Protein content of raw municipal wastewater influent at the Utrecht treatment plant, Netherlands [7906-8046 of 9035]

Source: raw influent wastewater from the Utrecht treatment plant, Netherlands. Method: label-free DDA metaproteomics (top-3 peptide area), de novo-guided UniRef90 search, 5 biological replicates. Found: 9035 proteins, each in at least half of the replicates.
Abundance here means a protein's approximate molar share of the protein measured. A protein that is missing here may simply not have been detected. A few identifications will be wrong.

{"rank": 7906, "id": "UniRef90_UPI00082FAF48", "description": "carbamoyl-phosphate synthase large subunit", "organism": "", "abundance (ppm)": 2.5, "found in": "3/5"}
{"rank": 7907, "id": "purD", "description": "Phosphoribosylamine--glycine ligase", "organism": "Acinetobacter ursingii", "abundance (ppm)": 2.5, "found in": "4/5"}
{"rank": 7908, "id": "A0A7S5EWE9", "description": "IGH c378_heavy_IGHV4-39_IGHD6-19_IGHJ5", "organism": "Homo sapiens", "abundance (ppm)": 2.5, "found in": "5/5"}
{"rank": 7909, "id": "A0A5C5CIL2", "description": "D-ribose ABC transporter substrate-binding protein", "organism": "", "abundance (ppm)": 2.5, "found in": "5/5"}
{"rank": 7910, "id": "EHV23_12760", "description": "Nitrous-oxide reductase", "organism": "Lautropia dentalis", "abundance (ppm)": 2.5, "found in": "5/5"}
{"rank": 7911, "id": "A0A351KF63", "description": "Large ribosomal subunit protein uL5", "organism": "", "abundance (ppm)": 2.5, "found in": "5/5"}
{"rank": 7912, "id": "eno", "description": "Enolase", "organism": "Anaerosporobacter mobilis", "abundance (ppm)": 2.5, "found in": "4/5"}
{"rank": 7913, "id": "F7V6T6", "description": "Glyceraldehyde-3-phosphate dehydrogenase", "organism": "", "abundance (ppm)": 2.5, "found in": "5/5"}
{"rank": 7914, "id": "SPRR2E", "description": "Small proline-rich protein 2E", "organism": "Homo sapiens", "abundance (ppm)": 2.5, "found in": "5/5"}
{"rank": 7915, "id": "UniRef90_UPI0025BAE422", "description": "transaldolase", "organism": "", "abundance (ppm)": 2.5, "found in": "5/5"}
{"rank": 7916, "id": "A0A351TSY6", "description": "Phosphoenolpyruvate carboxykinase (ATP)", "organism": "", "abundance (ppm)": 2.5, "found in": "4/5"}
{"rank": 7917, "id": "MOMA_08346", "description": "Acyl-CoA dehydrogenase", "organism": "Moraxella macacae", "abundance (ppm)": 2.5, "found in": "4/5"}
{"rank": 7918, "id": "SAMN05421749_10758", "description": "Acyl-CoA dehydrogenase", "organism": "Acinetobacter marinus", "abundance (ppm)": 2.5, "found in": "5/5"}
{"rank": 7919, "id": "prs", "description": "ribose-phosphate diphosphokinase", "organism": "Bacteroides fragilis", "abundance (ppm)": 2.5, "found in": "4/5"}
{"rank": 7920, "id": "A0A2N6FUJ2", "description": "Large ribosomal subunit protein bL25", "organism": "", "abundance (ppm)": 2.5, "found in": "5/5"}
{"rank": 7921, "id": "UniRef90_UPI00260CF3BE", "description": "thiamine pyrophosphate-dependent enzyme", "organism": "", "abundance (ppm)": 2.5, "found in": "4/5"}
{"rank": 7922, "id": "A0A133SIG8", "description": "Pyruvate synthase", "organism": "", "abundance (ppm)": 2.5, "found in": "5/5"}
{"rank": 7923, "id": "UniRef90_UPI001F40D86A", "description": "elongation factor Tu", "organism": "", "abundance (ppm)": 2.5, "found in": "5/5"}
{"rank": 7924, "id": "CPB1", "description": "Carboxypeptidase B", "organism": "Gallus gallus", "abundance (ppm)": 2.5, "found in": "3/5"}
{"rank": 7925, "id": "atpG", "description": "ATP synthase gamma chain", "organism": "Comamonas flocculans", "abundance (ppm)": 2.5, "found in": "4/5"}
{"rank": 7926, "id": "A0A9D9WGK0", "description": "Chaperonin GroEL", "organism": "", "abundance (ppm)": 2.5, "found in": "4/5"}
{"rank": 7927, "id": "rplE", "description": "Large ribosomal subunit protein uL5", "organism": "Aliarcobacter butzleri", "abundance (ppm)": 2.5, "found in": "5/5"}
{"rank": 7928, "id": "UniRef100_UPI0002D42F4B", "description": "50S ribosomal protein L5", "organism": "", "abundance (ppm)": 2.5, "found in": "5/5"}
{"rank": 7929, "id": "UniRef100_UPI0024DE6E26", "description": "50S ribosomal protein L5", "organism": "", "abundance (ppm)": 2.5, "found in": "5/5"}
{"rank": 7930, "id": "UniRef100_UPI001EDCB715", "description": "50S ribosomal protein L5", "organism": "", "abundance (ppm)": 2.5, "found in": "5/5"}
{"rank": 7931, "id": "UniRef100_UPI001EDB179F", "description": "50S ribosomal protein L5", "organism": "", "abundance (ppm)": 2.5, "found in": "5/5"}
{"rank": 7932, "id": "UniRef100_UPI0021BA885F", "description": "50S ribosomal protein L5", "organism": "", "abundance (ppm)": 2.5, "found in": "5/5"}
{"rank": 7933, "id": "atpF", "description": "ATP synthase subunit b", "organism": "Psychrobacter arcticus", "abundance (ppm)": 2.4, "found in": "3/5"}
{"rank": 7934, "id": "pckG", "description": "Phosphoenolpyruvate carboxykinase", "organism": "Zoogloea ramigera", "abundance (ppm)": 2.4, "found in": "5/5"}
{"rank": 7935, "id": "BDP_2207", "description": "Solute binding protein of ABC transporter system for sugars", "organism": "Bifidobacterium dentium", "abundance (ppm)": 2.4, "found in": "5/5"}
{"rank": 7936, "id": "A0A940A628", "description": "Class II fructose-1 6-bisphosphate aldolase", "organism": "", "abundance (ppm)": 2.4, "found in": "4/5"}
{"rank": 7937, "id": "UniRef90_UPI002AA7B04B", "description": "DNA-directed RNA polymerase subunit beta", "organism": "", "abundance (ppm)": 2.4, "found in": "5/5"}
{"rank": 7938, "id": "ppdK", "description": "Pyruvate phosphate dikinase", "organism": "Hominilimicola fabiformis", "abundance (ppm)": 2.4, "found in": "5/5"}
{"rank": 7939, "id": "UniRef100_UPI00224815DC", "description": "adenylosuccinate synthetase", "organism": "", "abundance (ppm)": 2.4, "found in": "5/5"}
{"rank": 7940, "id": "UniRef100_UPI0010A8564B", "description": "adenylosuccinate synthetase", "organism": "", "abundance (ppm)": 2.4, "found in": "5/5"}
{"rank": 7941, "id": "UniRef100_UPI001F42342E", "description": "adenylosuccinate synthetase", "organism": "", "abundance (ppm)": 2.4, "found in": "5/5"}
{"rank": 7942, "id": "UniRef100_UPI002B4814B4", "description": "adenylosuccinate synthetase", "organism": "", "abundance (ppm)": 2.4, "found in": "5/5"}
{"rank": 7943, "id": "UniRef100_UPI00195D73A4", "description": "adenylosuccinate synthetase", "organism": "", "abundance (ppm)": 2.4, "found in": "5/5"}
{"rank": 7944, "id": "purA", "description": "Adenylosuccinate synthetase", "organism": "Aeromonas sobria", "abundance (ppm)": 2.4, "found in": "5/5"}
{"rank": 7945, "id": "UniRef100_UPI001F61BCCD", "description": "adenylosuccinate synthetase", "organism": "", "abundance (ppm)": 2.4, "found in": "5/5"}
{"rank": 7946, "id": "UniRef100_UPI002B48F469", "description": "adenylosuccinate synthetase", "organism": "", "abundance (ppm)": 2.4, "found in": "5/5"}
{"rank": 7947, "id": "UniRef100_UPI001BCEE3CC", "description": "adenylosuccinate synthetase", "organism": "", "abundance (ppm)": 2.4, "found in": "5/5"}
{"rank": 7948, "id": "UniRef100_UPI000DE595F5", "description": "adenylosuccinate synthetase", "organism": "", "abundance (ppm)": 2.4, "found in": "5/5"}
{"rank": 7949, "id": "UniRef100_UPI001F2AAAFD", "description": "adenylosuccinate synthetase", "organism": "", "abundance (ppm)": 2.4, "found in": "5/5"}
{"rank": 7950, "id": "UniRef100_UPI001F185CF0", "description": "adenylosuccinate synthetase", "organism": "", "abundance (ppm)": 2.4, "found in": "5/5"}
{"rank": 7951, "id": "UniRef100_UPI001F17D33B", "description": "adenylosuccinate synthetase", "organism": "", "abundance (ppm)": 2.4, "found in": "5/5"}
{"rank": 7952, "id": "UniRef100_UPI002B48C1A8", "description": "adenylosuccinate synthetase", "organism": "", "abundance (ppm)": 2.4, "found in": "5/5"}
{"rank": 7953, "id": "UniRef100_UPI000E1FA931", "description": "adenylosuccinate synthetase", "organism": "", "abundance (ppm)": 2.4, "found in": "5/5"}
{"rank": 7954, "id": "purA2", "description": "Adenylosuccinate synthetase", "organism": "Aeromonas schubertii", "abundance (ppm)": 2.4, "found in": "5/5"}
{"rank": 7955, "id": "UniRef100_UPI001CC57758", "description": "adenylosuccinate synthetase", "organism": "", "abundance (ppm)": 2.4, "found in": "5/5"}
{"rank": 7956, "id": "UniRef100_UPI002416E944", "description": "adenylosuccinate synthetase", "organism": "", "abundance (ppm)": 2.4, "found in": "5/5"}
{"rank": 7957, "id": "UniRef100_UPI001CE39816", "description": "adenylosuccinate synthetase", "organism": "", "abundance (ppm)": 2.4, "found in": "5/5"}
{"rank": 7958, "id": "UniRef100_UPI001F1FD1E6", "description": "adenylosuccinate synthetase", "organism": "", "abundance (ppm)": 2.4, "found in": "5/5"}
{"rank": 7959, "id": "A0A1Q5VNF7", "description": "Adenylosuccinate synthetase", "organism": "", "abundance (ppm)": 2.4, "found in": "5/5"}
{"rank": 7960, "id": "UniRef100_UPI001115DBCA", "description": "adenylosuccinate synthetase", "organism": "", "abundance (ppm)": 2.4, "found in": "5/5"}
{"rank": 7961, "id": "UniRef100_UPI001302301A", "description": "adenylosuccinate synthetase", "organism": "", "abundance (ppm)": 2.4, "found in": "5/5"}
{"rank": 7962, "id": "UniRef100_UPI00214DAF8E", "description": "adenylosuccinate synthetase", "organism": "", "abundance (ppm)": 2.4, "found in": "5/5"}
{"rank": 7963, "id": "UniRef90_UPI00048AABCC", "description": "NADP-specific glutamate dehydrogenase", "organism": "", "abundance (ppm)": 2.4, "found in": "4/5"}
{"rank": 7964, "id": "A0A7C6QTT4", "description": "Formate--tetrahydrofolate ligase", "organism": "", "abundance (ppm)": 2.4, "found in": "5/5"}
{"rank": 7965, "id": "A0A849EFE3", "description": "Acyl-CoA carboxylase subunit beta", "organism": "", "abundance (ppm)": 2.4, "found in": "3/5"}
{"rank": 7966, "id": "DWY11_00005", "description": "DNA-binding protein", "organism": "Segatella copri", "abundance (ppm)": 2.4, "found in": "5/5"}
{"rank": 7967, "id": "A0A3E5DLT6", "description": "DNA-binding protein", "organism": "", "abundance (ppm)": 2.4, "found in": "5/5"}
{"rank": 7968, "id": "UniRef90_UPI0015B42DE5", "description": "glucose-6-phosphate isomerase", "organism": "", "abundance (ppm)": 2.4, "found in": "5/5"}
{"rank": 7969, "id": "rplF", "description": "Large ribosomal subunit protein uL6", "organism": "Flavobacterium cucumis", "abundance (ppm)": 2.4, "found in": "5/5"}
{"rank": 7970, "id": "FYJ72_05520", "description": "TonB-dependent receptor", "organism": "Segatella copri", "abundance (ppm)": 2.4, "found in": "5/5"}
{"rank": 7971, "id": "F4B150", "description": "Glutamate dehydrogenase", "organism": "", "abundance (ppm)": 2.4, "found in": "3/5"}
{"rank": 7972, "id": "A0A2J9DXE3", "description": "Chaperonin GroEL", "organism": "", "abundance (ppm)": 2.4, "found in": "5/5"}
{"rank": 7973, "id": "A0A7T0LN14", "description": "Immunglobulin heavy chain variable region", "organism": "Homo sapiens", "abundance (ppm)": 2.4, "found in": "4/5"}
{"rank": 7974, "id": "pyk", "description": "Pyruvate kinase", "organism": "Pseudolactococcus piscium", "abundance (ppm)": 2.4, "found in": "3/5"}
{"rank": 7975, "id": "GQ55_9G140000", "description": "Cupin type-1 domain-containing protein", "organism": "Panicum hallii", "abundance (ppm)": 2.4, "found in": "4/5"}
{"rank": 7976, "id": "PVAP13_9NG175000", "description": "Cupin type-1 domain-containing protein", "organism": "Panicum virgatum", "abundance (ppm)": 2.4, "found in": "4/5"}
{"rank": 7977, "id": "A0A3B9WT43", "description": "Reverse rubrerythrin", "organism": "", "abundance (ppm)": 2.4, "found in": "5/5"}
{"rank": 7978, "id": "H8S17_11490", "description": "Flagellin", "organism": "Roseburia zhanii", "abundance (ppm)": 2.4, "found in": "4/5"}
{"rank": 7979, "id": "UniRef90_UPI0027832C7A", "description": "F0F1 ATP synthase subunit beta", "organism": "", "abundance (ppm)": 2.4, "found in": "4/5"}
{"rank": 7980, "id": "M72_07221", "description": "Chemotaxis protein CheA", "organism": "Roseburia faecis", "abundance (ppm)": 2.4, "found in": "4/5"}
{"rank": 7981, "id": "UniRef90_UPI0005D2370F", "description": "pyruvate:ferredoxin (flavodoxin) oxidoreductase", "organism": "", "abundance (ppm)": 2.4, "found in": "4/5"}
{"rank": 7982, "id": "A0A5C6HQQ4", "description": "Molecular chaperone HtpG", "organism": "", "abundance (ppm)": 2.4, "found in": "3/5"}
{"rank": 7983, "id": "BG261_08800", "description": "Glyceraldehyde-3-phosphate dehydrogenase", "organism": "Floricoccus tropicus", "abundance (ppm)": 2.4, "found in": "5/5"}
{"rank": 7984, "id": "A0A374T9U8", "description": "Lipoprotein", "organism": "", "abundance (ppm)": 2.4, "found in": "5/5"}
{"rank": 7985, "id": "E2562_012849", "description": "Bifunctional inhibitor/plant lipid transfer protein/seed storage helical domain-containing protein", "organism": "Oryza meyeriana", "abundance (ppm)": 2.4, "found in": "4/5"}
{"rank": 7986, "id": "ackA", "description": "Acetate kinase", "organism": "Agathobacter rectalis", "abundance (ppm)": 2.4, "found in": "5/5"}
{"rank": 7987, "id": "BHV80_18605", "description": "Peptidyl-prolyl cis-trans isomerase", "organism": "Phocaeicola vulgatus", "abundance (ppm)": 2.4, "found in": "5/5"}
{"rank": 7988, "id": "pyk", "description": "Pyruvate kinase", "organism": "Bifidobacterium longum", "abundance (ppm)": 2.4, "found in": "5/5"}
{"rank": 7989, "id": "fusA", "description": "Elongation factor G", "organism": "Ramlibacter monticola", "abundance (ppm)": 2.4, "found in": "5/5"}
{"rank": 7990, "id": "A0A1I8ACL4", "description": "Semialdhyde_dh domain-containing protein", "organism": "Steinernema glaseri", "abundance (ppm)": 2.4, "found in": "5/5"}
{"rank": 7991, "id": "A0A3D5NT24", "description": "Elongation factor Tu", "organism": "", "abundance (ppm)": 2.4, "found in": "5/5"}
{"rank": 7992, "id": "DW948_11215", "description": "Flagellin", "organism": "Agathobacter rectalis", "abundance (ppm)": 2.4, "found in": "5/5"}
{"rank": 7993, "id": "G1MVG8", "description": "IF rod domain-containing protein", "organism": "Meleagris gallopavo", "abundance (ppm)": 2.4, "found in": "5/5"}
{"rank": 7994, "id": "groL5", "description": "Chaperonin GroEL", "organism": "Symmachiella dynata", "abundance (ppm)": 2.4, "found in": "5/5"}
{"rank": 7995, "id": "UniRef90_UPI00164B2B8B", "description": "phosphopyruvate hydratase", "organism": "", "abundance (ppm)": 2.4, "found in": "5/5"}
{"rank": 7996, "id": "mqo", "description": "malate dehydrogenase (quinone)", "organism": "Malaciobacter pacificus", "abundance (ppm)": 2.4, "found in": "5/5"}
{"rank": 7997, "id": "P700755_001981", "description": "Glutamate dehydrogenase", "organism": "Psychroflexus torquis", "abundance (ppm)": 2.4, "found in": "5/5"}
{"rank": 7998, "id": "A0A9X3GJ50", "description": "Chaperonin GroEL", "organism": "", "abundance (ppm)": 2.4, "found in": "5/5"}
{"rank": 7999, "id": "A0A2N6FZ90", "description": "Ketol-acid reductoisomerase (NADP(+))", "organism": "", "abundance (ppm)": 2.4, "found in": "3/5"}
{"rank": 8000, "id": "ilvC", "description": "Ketol-acid reductoisomerase (NADP(+))", "organism": "Aliarcobacter cryaerophilus", "abundance (ppm)": 2.4, "found in": "5/5"}
{"rank": 8001, "id": "UniRef100_UPI00051C3208", "description": "porin", "organism": "", "abundance (ppm)": 2.4, "found in": "5/5"}
{"rank": 8002, "id": "ppdK", "description": "Pyruvate phosphate dikinase", "organism": "Pusillibacter faecalis", "abundance (ppm)": 2.4, "found in": "3/5"}
{"rank": 8003, "id": "fusA", "description": "Elongation factor G", "organism": "Comamonas denitrificans", "abundance (ppm)": 2.3, "found in": "5/5"}
{"rank": 8004, "id": "UniRef90_UPI000E3024E0", "description": "ATP-dependent chaperone ClpB", "organism": "", "abundance (ppm)": 2.3, "found in": "5/5"}
{"rank": 8005, "id": "UniRef90_UPI001C48290B", "description": "NADP-dependent isocitrate dehydrogenase", "organism": "", "abundance (ppm)": 2.3, "found in": "4/5"}
{"rank": 8006, "id": "SAMN02745117_00533", "description": "Aconitate hydratase B", "organism": "Lampropedia hyalina", "abundance (ppm)": 2.3, "found in": "5/5"}
{"rank": 8007, "id": "A0A1S9A2H2", "description": "Nitrous oxide reductase", "organism": "", "abundance (ppm)": 2.3, "found in": "5/5"}
{"rank": 8008, "id": "gapA", "description": "Glyceraldehyde-3-phosphate dehydrogenase", "organism": "Rubinisphaera italica", "abundance (ppm)": 2.3, "found in": "3/5"}
{"rank": 8009, "id": "UniRef90_UPI001D70B400", "description": "flagellin", "organism": "", "abundance (ppm)": 2.3, "found in": "5/5"}
{"rank": 8010, "id": "UniRef100_UPI0023AA5597", "description": "maltoporin", "organism": "", "abundance (ppm)": 2.3, "found in": "5/5"}
{"rank": 8011, "id": "HMPREF9140_01880", "description": "4Fe-4S ferredoxin-type domain-containing protein", "organism": "Prevotella micans", "abundance (ppm)": 2.3, "found in": "3/5"}
{"rank": 8012, "id": "SAMN04489800_2070", "description": "OmpA-OmpF porin OOP family", "organism": "Pseudomonas deceptionensis", "abundance (ppm)": 2.3, "found in": "5/5"}
{"rank": 8013, "id": "UniRef100_UPI00062E49C2", "description": "chaperonin GroEL", "organism": "", "abundance (ppm)": 2.3, "found in": "5/5"}
{"rank": 8014, "id": "groEL", "description": "Chaperonin GroEL", "organism": "Aliarcobacter butzleri", "abundance (ppm)": 2.3, "found in": "5/5"}
{"rank": 8015, "id": "UniRef100_UPI0021B302F4", "description": "chaperonin GroEL", "organism": "", "abundance (ppm)": 2.3, "found in": "5/5"}
{"rank": 8016, "id": "UniRef100_UPI001EE10095", "description": "chaperonin GroEL", "organism": "", "abundance (ppm)": 2.3, "found in": "5/5"}
{"rank": 8017, "id": "UniRef100_UPI0021B6AAAB", "description": "chaperonin GroEL", "organism": "", "abundance (ppm)": 2.3, "found in": "5/5"}
{"rank": 8018, "id": "fusA", "description": "Elongation factor G", "organism": "Clostridium fermenticellae", "abundance (ppm)": 2.3, "found in": "4/5"}
{"rank": 8019, "id": "UniRef90_UPI0021B66E5A", "description": "flagellin", "organism": "", "abundance (ppm)": 2.3, "found in": "5/5"}
{"rank": 8020, "id": "UniRef100_UPI0021B66E5A", "description": "flagellin", "organism": "", "abundance (ppm)": 2.3, "found in": "5/5"}
{"rank": 8021, "id": "CW360_15655", "description": "L-threonine dehydrogenase", "organism": "Pseudomonas fluvialis", "abundance (ppm)": 2.3, "found in": "5/5"}
{"rank": 8022, "id": "A0A417TZ92", "description": "Flagellin", "organism": "", "abundance (ppm)": 2.3, "found in": "3/5"}
{"rank": 8023, "id": "mdh", "description": "Malate dehydrogenase", "organism": "uncultured Aureispira", "abundance (ppm)": 2.3, "found in": "4/5"}
{"rank": 8024, "id": "rplS", "description": "Large ribosomal subunit protein bL19", "organism": "Thauera phenylacetica", "abundance (ppm)": 2.3, "found in": "4/5"}
{"rank": 8025, "id": "UniRef90_UPI000691D197", "description": "nitrate reductase subunit alpha", "organism": "", "abundance (ppm)": 2.3, "found in": "5/5"}
{"rank": 8026, "id": "UniRef90_UPI001AE5FAFB", "description": "outer membrane beta-barrel protein", "organism": "", "abundance (ppm)": 2.3, "found in": "5/5"}
{"rank": 8027, "id": "rpsA", "description": "30S ribosomal protein S1", "organism": "Lampropedia cohaerens", "abundance (ppm)": 2.3, "found in": "5/5"}
{"rank": 8028, "id": "rplN", "description": "Large ribosomal subunit protein uL14", "organism": "Psychrobacter arcticus", "abundance (ppm)": 2.3, "found in": "4/5"}
{"rank": 8029, "id": "UniRef90_UPI001F223FBF", "description": "OmpA family protein", "organism": "", "abundance (ppm)": 2.3, "found in": "5/5"}
{"rank": 8030, "id": "UniRef90_UPI0026253492", "description": "argininosuccinate lyase", "organism": "", "abundance (ppm)": 2.3, "found in": "4/5"}
{"rank": 8031, "id": "UniRef90_UPI002C85D861", "description": "argininosuccinate lyase", "organism": "", "abundance (ppm)": 2.3, "found in": "4/5"}
{"rank": 8032, "id": "DXA63_02765", "description": "Fimbrial subunit protein C-terminal domain-containing protein", "organism": "Segatella copri", "abundance (ppm)": 2.3, "found in": "5/5"}
{"rank": 8033, "id": "DFQ45_10116", "description": "Isocitrate lyase", "organism": "Thiopseudomonas denitrificans", "abundance (ppm)": 2.3, "found in": "5/5"}
{"rank": 8034, "id": "Acav_0884", "description": "Porin", "organism": "Paracidovorax avenae", "abundance (ppm)": 2.3, "found in": "5/5"}
{"rank": 8035, "id": "Aave_0932", "description": "Porin Gram-negative type", "organism": "Paracidovorax citrulli", "abundance (ppm)": 2.3, "found in": "5/5"}
{"rank": 8036, "id": "Tpal_2622", "description": "Transcription regulator hth arac-type", "organism": "Trichococcus palustris", "abundance (ppm)": 2.3, "found in": "4/5"}
{"rank": 8037, "id": "B0174_10245", "description": "C4-dicarboxylate ABC transporter", "organism": "Arcobacter caeni", "abundance (ppm)": 2.3, "found in": "4/5"}
{"rank": 8038, "id": "A0A9E0K034", "description": "Alkyl hydroperoxide reductase C", "organism": "", "abundance (ppm)": 2.3, "found in": "4/5"}
{"rank": 8039, "id": "UniRef90_UPI0008337FFE", "description": "galactose ABC transporter substrate-binding protein", "organism": "", "abundance (ppm)": 2.3, "found in": "4/5"}
{"rank": 8040, "id": "atpA", "description": "ATP synthase subunit alpha", "organism": "Brachymonas denitrificans", "abundance (ppm)": 2.3, "found in": "5/5"}
{"rank": 8041, "id": "A0A5C2G5V7", "description": "IGL c1753_light_IGKV3-20_IGKJ3", "organism": "Homo sapiens", "abundance (ppm)": 2.3, "found in": "5/5"}
{"rank": 8042, "id": "dnaK", "description": "DnaK system heat shock chaperone", "organism": "Arcobacter venerupis", "abundance (ppm)": 2.3, "found in": "5/5"}
{"rank": 8043, "id": "R5EAV6", "description": "Large ribosomal subunit protein uL5", "organism": "", "abundance (ppm)": 2.3, "found in": "5/5"}
{"rank": 8044, "id": "UniRef90_UPI001C5ABF37", "description": "antibiotic biosynthesis monooxygenase", "organism": "", "abundance (ppm)": 2.3, "found in": "4/5"}
{"rank": 8045, "id": "C6X611", "description": "Dihydrolipoamide acetyltransferase component of pyruvate dehydrogenase complex", "organism": "", "abundance (ppm)": 2.3, "found in": "5/5"}
{"rank": 8046, "id": "A0A1N6R061", "description": "Phosphoenolpyruvate synthase", "organism": "", "abundance (ppm)": 2.3, "found in": "4/5"}